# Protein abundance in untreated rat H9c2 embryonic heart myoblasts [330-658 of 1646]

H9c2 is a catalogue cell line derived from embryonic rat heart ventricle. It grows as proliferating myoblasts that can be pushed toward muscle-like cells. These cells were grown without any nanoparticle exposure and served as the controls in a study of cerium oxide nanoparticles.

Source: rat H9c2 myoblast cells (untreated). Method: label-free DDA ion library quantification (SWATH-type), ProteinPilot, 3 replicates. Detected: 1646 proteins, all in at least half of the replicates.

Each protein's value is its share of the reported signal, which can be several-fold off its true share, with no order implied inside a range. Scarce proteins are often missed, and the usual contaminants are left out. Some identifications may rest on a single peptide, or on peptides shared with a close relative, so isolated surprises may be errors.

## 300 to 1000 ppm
gene	name
Acadl	Long-chain specific acyl-CoA dehydrogenase, mitochondrial
Acat2	Acetyl-CoA acetyltransferase, cytosolic
Actr1a	Alpha-centractin
Adh5	Alcohol dehydrogenase class-3
Ak3	GTP:AMP phosphotransferase AK3, mitochondrial
Akap12	A-kinase anchor protein 12
Akap2	A-kinase anchor protein 2
Aldh7a1	Alpha-aminoadipic semialdehyde dehydrogenase
Anp32b	Acidic leucine-rich nuclear phosphoprotein 32 family member B
Anxa3	Annexin A3
Anxa4	Annexin A4
Ap2b1	AP-2 complex subunit beta
Ap2m1	AP-2 complex subunit mu
Arf4	ADP-ribosylation factor 4
Arf5	ADP-ribosylation factor 5
Arl8b	ADP-ribosylation factor-like protein 8B
Arpc1b	Actin-related protein 2/3 complex subunit 1B
Arpc5	Actin-related protein 2/3 complex subunit 5
Asns	Asparagine synthetase [glutamine-hydrolyzing]
Atp5pd	ATP synthase peripheral stalk subunit d, mitochondrial
Atp5po	ATP synthase peripheral stalk subunit OSCP, mitochondrial
Atxn10	Ataxin-10
Bzw1	eIF5-mimic protein 2
Capg	Macrophage-capping protein
Caprin1	Caprin-1
Cast	Calpastatin
Cav1	Caveolin-1
Cbr1	Carbonyl reductase [NADPH] 1
Cdc42	Cell division control protein 42 homolog
Cndp2	Cytosolic non-specific dipeptidase
Cox4i1	Cytochrome c oxidase subunit 4 isoform 1, mitochondrial
Cpq	Carboxypeptidase Q
Cryab	Alpha-crystallin B chain
Cth	Cystathionine gamma-lyase
Cttn	Src substrate cortactin
Dad1	Dolichyl-diphosphooligosaccharide--protein glycosyltransferase subunit DAD1
Dbi	Acyl-CoA-binding protein
Ddb1	DNA damage-binding protein 1
Dlst	Dihydrolipoyllysine-residue succinyltransferase component of 2-oxoglutarate dehydrogenase complex, mitochondrial
Dnm1l	Dynamin-1-like protein
Dpysl2	Dihydropyrimidinase-related protein 2
Dync1i2	Cytoplasmic dynein 1 intermediate chain 2
Eif3a	Eukaryotic translation initiation factor 3 subunit A
Eif3d	Eukaryotic translation initiation factor 3 subunit D
Eif3j	Eukaryotic translation initiation factor 3 subunit J
Eif5	Eukaryotic translation initiation factor 5
Elavl1	ELAV-like protein 1
Elob	Elongin-B
Eno2	Gamma-enolase
Erap1	Endoplasmic reticulum aminopeptidase 1
Etf1	Eukaryotic peptide chain release factor subunit 1
Etfb	Electron transfer flavoprotein subunit beta
Ezr	Ezrin
Fdps	Farnesyl pyrophosphate synthase
Fhl2	Four and a half LIM domains protein 2
Fkbp4	Peptidyl-prolyl cis-trans isomerase FKBP4
Fubp1	Far upstream element-binding protein 1
Gaa	Lysosomal alpha-glucosidase
Glrx3	Glutaredoxin-3
Gnai2	Guanine nucleotide-binding protein G(i) subunit alpha-2
Grn	Progranulin
H1-0	Histone H1.0
H4c2	Histone H4
Hint1	Adenosine 5'-monophosphoramidase HINT1
Hk1	Hexokinase-1
Hnrnpl	Heterogeneous nuclear ribonucleoprotein L
Hprt1	Hypoxanthine-guanine phosphoribosyltransferase
Idh1	Isocitrate dehydrogenase [NADP] cytoplasmic
Idh3a	Isocitrate dehydrogenase [NAD] subunit alpha, mitochondrial
Ilk	Scaffold protein ILK
Impa1	Inositol monophosphatase 1
Kars1	Lysine--tRNA ligase
Khdrbs1	KH domain-containing, RNA-binding, signal transduction-associated protein 1
Klc1	Kinesin light chain 1
Lman1	Protein ERGIC-53
Lmod1	Leiomodin-1
Lrpprc	Leucine-rich PPR motif-containing protein, mitochondrial
Maoa	Amine oxidase [flavin-containing] A
Map1a	Microtubule-associated protein 1A
Map1b	Microtubule-associated protein 1B
Map1lc3b	Microtubule-associated protein 1 light chain 3 beta
Mapre1	Microtubule-associated protein RP/EB family member 1
Me1	NADP-dependent malic enzyme
Mlec	Malectin
Mtdh	Protein LYRIC
Mthfd1	C-1-tetrahydrofolate synthase, cytoplasmic
Mtpn	Myotrophin
Ndufs1	NADH-ubiquinone oxidoreductase 75 kDa subunit, mitochondrial
Nexn	Nexilin
Nsdhl	Sterol-4-alpha-carboxylate 3-dehydrogenase, decarboxylating
Nsfl1c	NSFL1 cofactor p47
Nucb1	Nucleobindin-1
Nucks1	Nuclear ubiquitous casein and cyclin-dependent kinase substrate 1
Nudc	Nuclear migration protein nudC
Nutf2	Nuclear transport factor 2
P3h1	Prolyl 3-hydroxylase 1
Padi2	Protein-arginine deiminase type-2
Paics	Bifunctional phosphoribosylaminoimidazole carboxylase/phosphoribosylaminoimidazole succinocarboxamide synthetase
Park7	Parkinson disease protein 7 homolog
Pcna	Proliferating cell nuclear antigen
Pcyox1	Prenylcysteine oxidase 1
Pdap1	28 kDa heat- and acid-stable phosphoprotein
Pdcd6ip	Programmed cell death 6-interacting protein
Pea15	Astrocytic phosphoprotein PEA-15
Pgls	6-phosphogluconolactonase
Plod3	Multifunctional procollagen lysine hydroxylase and glycosyltransferase LH3
Prdx6	Peroxiredoxin-6
Prkar1a	cAMP-dependent protein kinase type I-alpha regulatory subunit
Prpf19	Pre-mRNA-processing factor 19
Psma1	Proteasome subunit alpha type-1
Psma2	Proteasome subunit alpha type-2
Psma3	Proteasome subunit alpha type-3
Psma4	Proteasome subunit alpha type-4
Psma5	Proteasome subunit alpha type-5
Psma6	Proteasome subunit alpha type-6
Psmb4	Proteasome subunit beta type-4
Psmb5	Proteasome subunit beta type-5
Psmb6	Proteasome subunit beta type-6
Psmc1	26S proteasome regulatory subunit 4
Psmd11	26S proteasome non-ATPase regulatory subunit 11
Psmd13	26S proteasome non-ATPase regulatory subunit 13
Psme1	Proteasome activator complex subunit 1
Ptges3	Prostaglandin E synthase 3
Pygb	Glycogen phosphorylase, brain form
Rab14	Ras-related protein Rab-14
Rab1A	Ras-related protein Rab-1A
Rab2a	Ras-related protein Rab-2A
Rab7a	Ras-related protein Rab-7a
Rad23b	UV excision repair protein RAD23 homolog B
Reep5	Receptor expression-enhancing protein 5
Rhoa	Transforming protein RhoA
Rpl10	Large ribosomal subunit protein uL16
Rpl18a	Large ribosomal subunit protein eL20
Rpl21	Large ribosomal subunit protein eL21
Rpl27	Large ribosomal subunit protein eL27
Rpl28	Large ribosomal subunit protein eL28
Rpl36	Large ribosomal subunit protein eL36
Rpl36a	Large ribosomal subunit protein eL42
Rpl38	Large ribosomal subunit protein eL38
Rpl9	Large ribosomal subunit protein uL6
Rps10	Small ribosomal subunit protein eS10
Rps17	Small ribosomal subunit protein eS17
Rps23	Small ribosomal subunit protein uS12
Rras	Ras-related protein R-Ras
Rtcb	RNA-splicing ligase RtcB homolog
Rtn3	Reticulon-3
Ruvbl1	RuvB-like 1
Sae1	SUMO-activating enzyme subunit 1
Sar1b	Small COPII coat GTPase SAR1B
Sarnp	SAP domain-containing ribonucleoprotein
Scarb2	Lysosome membrane protein 2
Sdha	Succinate dehydrogenase [ubiquinone] flavoprotein subunit, mitochondrial
Sec22b	Vesicle-trafficking protein SEC22b
Septin2	Septin-2
Septin5	Septin-5
Septin9	Septin-9
Serbp1	SERPINE1 mRNA-binding protein 1
Slmap	Sarcolemmal membrane-associated protein
Ssb	Lupus La protein homolog
Ssr1	Translocon-associated protein subunit alpha
Ssr4	Translocon-associated protein subunit delta
Stmn1	Stathmin
Sumo2	Small ubiquitin-related modifier 2
Syncrip	Heterogeneous nuclear ribonucleoprotein Q
Tbca	Tubulin-specific chaperone A
Tgfb1i1	Transforming growth factor beta-1-induced transcript 1 protein
Tmem43	Transmembrane protein 43
Tpd52l2	Tumor protein D54
Tpm2	Tropomyosin beta chain
Tuba1c	Tubulin alpha-1C chain
Tufm	Elongation factor Tu, mitochondrial
Txndc12	Thioredoxin domain-containing protein 12
Txnl1	Thioredoxin-like protein 1
Txnrd1	Thioredoxin reductase 1, cytoplasmic
Ube2n	Ubiquitin-conjugating enzyme E2 N
Ube2v2	Ubiquitin-conjugating enzyme E2 variant 2
Uqcrc1	Cytochrome b-c1 complex subunit 1, mitochondrial
Uqcrc2	Cytochrome b-c1 complex subunit 2, mitochondrial
Uso1	General vesicular transport factor p115
Vdac2	Non-selective voltage-gated ion channel VDAC2
Xpnpep1	Xaa-Pro aminopeptidase 1
Yars1	Tyrosine--tRNA ligase, cytoplasmic
Ybx1	Y-box-binding protein 1
Ywhab	14-3-3 protein beta/alpha

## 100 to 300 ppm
gene	name
Acat1	Acetyl-CoA acetyltransferase, mitochondrial
Acly	ATP-citrate synthase
Acot2	Acyl-coenzyme A thioesterase 2, mitochondrial
Acp1	Low molecular weight phosphotyrosine protein phosphatase
Acsl1	Long-chain-fatty-acid--CoA ligase 1
Aimp2	Aminoacyl tRNA synthase complex-interacting multifunctional protein 2
Ak2	Adenylate kinase 2, mitochondrial
Anp32a	Acidic leucine-rich nuclear phosphoprotein 32 family member A
Anxa8	Annexin A8
Aprt	Adenine phosphoribosyltransferase
Arhgef2	Rho guanine nucleotide exchange factor 2
Atp5f1c	ATP synthase F(1) complex subunit gamma, mitochondrial
Atp5f1d	ATP synthase F(1) complex subunit delta, mitochondrial
Atp5pb	ATP synthase peripheral stalk subunit b, mitochondrial
Atp5pf	ATP synthase peripheral stalk subunit F6, mitochondrial
Bcat1	Branched-chain-amino-acid aminotransferase, cytosolic
Bgn	Biglycan
Bsg	Basigin
Cacybp	Calcyclin-binding protein
Camk2d	Calcium/calmodulin-dependent protein kinase type II subunit delta
Capza2	F-actin-capping protein subunit alpha-2
Cd44	CD44 antigen
Cdc37	Hsp90 co-chaperone Cdc37
Cdipt	CDP-diacylglycerol--inositol 3-phosphatidyltransferase
Clip1	CAP-Gly domain-containing linker protein 1
Clta	Clathrin light chain A
Comt	Catechol O-methyltransferase
Coro1b	Coronin-1B
Cox5a	Cytochrome c oxidase subunit 5A, mitochondrial
Cox5b	Cytochrome c oxidase subunit 5B, mitochondrial
Cpsf7	Cleavage and polyadenylation specificity factor subunit 7
Cstb	Cystatin-B
Ctsd	Cathepsin D
Dbnl	Drebrin-like protein
Dctn1	Dynactin subunit 1
Ddx4	Probable ATP-dependent RNA helicase DDX4
Dld	Dihydrolipoyl dehydrogenase, mitochondrial
Dnaja2	DnaJ homolog subfamily A member 2
Dnajb11	DnaJ homolog subfamily B member 11
Dnm2	Dynamin-2
Dync1li1	Cytoplasmic dynein 1 light intermediate chain 1
Dync1li2	Cytoplasmic dynein 1 light intermediate chain 2
Eif3h	Eukaryotic translation initiation factor 3 subunit H
Eif3i	Eukaryotic translation initiation factor 3 subunit I
Eif6	Eukaryotic translation initiation factor 6
Eml1	Echinoderm microtubule-associated protein-like 1
Erp29	Endoplasmic reticulum resident protein 29
Etfa	Electron transfer flavoprotein subunit alpha, mitochondrial
Farsa	Phenylalanine--tRNA ligase alpha subunit
Fh	Fumarate hydratase, mitochondrial
Fstl1	Follistatin-related protein 1
Gls	Glutaminase kidney isoform, mitochondrial
Gnas	Guanine nucleotide-binding protein G(s) subunit alpha isoforms short
Gnb2	Guanine nucleotide-binding protein G(I)/G(S)/G(T) subunit beta-2
Gyg1	Glycogenin-1
Hadha	Trifunctional enzyme subunit alpha, mitochondrial
Hexa	Beta-hexosaminidase subunit alpha
Hexb	Beta-hexosaminidase subunit beta
Hmox1	Heme oxygenase 1
Hnrnpf	Heterogeneous nuclear ribonucleoprotein F
Hnrnph1	Heterogeneous nuclear ribonucleoprotein H
Hsd17b10	3-hydroxyacyl-CoA dehydrogenase type-2
Iah1	Isoamyl acetate-hydrolyzing esterase 1 homolog
ifitm3	Interferon-induced transmembrane protein 3
Ikbip	Inhibitor of nuclear factor kappa-B kinase-interacting protein
Impdh2	Inosine-5'-monophosphate dehydrogenase 2
Itpa	Inosine triphosphate pyrophosphatase
Lrrfip1	Leucine-rich repeat flightless-interacting protein 1
M6pr	Cation-dependent mannose-6-phosphate receptor
Manf	Mesencephalic astrocyte-derived neurotrophic factor
Map6	Microtubule-associated protein 6
Matr3	Matrin-3
Mif	Macrophage migration inhibitory factor
Minpp1	Multiple inositol polyphosphate phosphatase 1
Mvp	Major vault protein
Myadm	Myeloid-associated differentiation marker
Mybbp1a	Myb-binding protein 1A
Myo1e	Unconventional myosin-Ie
Naga	Alpha-N-acetylgalactosaminidase
Nap1l1	Nucleosome assembly protein 1-like 1
Napa	Alpha-soluble NSF attachment protein
Ncln	BOS complex subunit NCLN
Niban2	Protein Niban 2
Nme1	Nucleoside diphosphate kinase A
Pacsin2	Protein kinase C and casein kinase substrate in neurons 2 protein
Pafah1b1	Platelet-activating factor acetylhydrolase IB subunit alpha
Pak2	Serine/threonine-protein kinase PAK 2
Parva	Alpha-parvin
Pcolce	Procollagen C-endopeptidase enhancer 1
Pdcd6	Programmed cell death protein 6
Pdha1	Pyruvate dehydrogenase E1 component subunit alpha, somatic form, mitochondrial
Pdhb	Pyruvate dehydrogenase E1 component subunit beta, mitochondrial
Pfkm	ATP-dependent 6-phosphofructokinase, muscle type
Pgm1	Phosphoglucomutase-1
Pgrmc1	Membrane-associated progesterone receptor component 1
Plbd2	Putative phospholipase B-like 2
Pld3	5'-3' exonuclease PLD3
Plod1	Procollagen-lysine,2-oxoglutarate 5-dioxygenase 1
Plp2	Proteolipid protein 2
Pnp	Purine nucleoside phosphorylase
Poglut3	Protein O-glucosyltransferase 3
Ppp1ca	Serine/threonine-protein phosphatase PP1-alpha catalytic subunit
Ppp2ca	Serine/threonine-protein phosphatase 2A catalytic subunit alpha isoform
Prdx3	Thioredoxin-dependent peroxide reductase, mitochondrial
Psmb2	Proteasome subunit beta type-2
Psmb3	Proteasome subunit beta type-3
Psmb7	Proteasome subunit beta type-7
Psmd9	26S proteasome non-ATPase regulatory subunit 9
Ptbp1	Polypyrimidine tract-binding protein 1
Ptms	Parathymosin
Pttg1ip	Pituitary tumor-transforming gene 1 protein-interacting protein
Purb	Transcriptional regulator protein Pur-beta
Q00715	Histone H2B type 1
Rab10	Ras-related protein Rab-10
Rab31	Ras-related protein Rab-31
Rab5a	Ras-related protein Rab-5A
Rbbp7	Histone-binding protein RBBP7
Rexo2	Oligoribonuclease, mitochondrial
Rpl19	Large ribosomal subunit protein eL19
Rpl37a	Large ribosomal subunit protein eL43
Rps24	Small ribosomal subunit protein eS24
S100a11	Protein S100-A11
Sacm1l	Phosphatidylinositol-3-phosphatase SAC1
Scpep1	Retinoid-inducible serine carboxypeptidase
Scrn1	Secernin-1
Sec11a	Signal peptidase complex catalytic subunit SEC11A
Sec13	Protein SEC13 homolog
Sgpl1	Sphingosine-1-phosphate lyase 1
Sh3gl1	Endophilin-A2
Slc3a2	Amino acid transporter heavy chain SLC3A2
Srp54	Signal recognition particle subunit SRP54
Strap	Serine-threonine kinase receptor-associated protein
Thrap3	Thyroid hormone receptor-associated protein 3
Tm9sf4	Transmembrane 9 superfamily member 4
Tmed7	Transmembrane emp24 domain-containing protein 7
Tmsb4x	Thymosin beta-4
Tomm34	Mitochondrial import receptor subunit TOM34
Trap1	Heat shock protein 75 kDa, mitochondrial
Tubb2a	Tubulin beta-2A chain
Uqcrfs1	Cytochrome b-c1 complex subunit Rieske, mitochondrial
Vdac3	Non-selective voltage-gated ion channel VDAC3
Vps29	Vacuolar protein sorting-associated protein 29
Wars1	Tryptophan--tRNA ligase, cytoplasmic
Wls	Protein wntless homolog
Xpo1	Exportin-1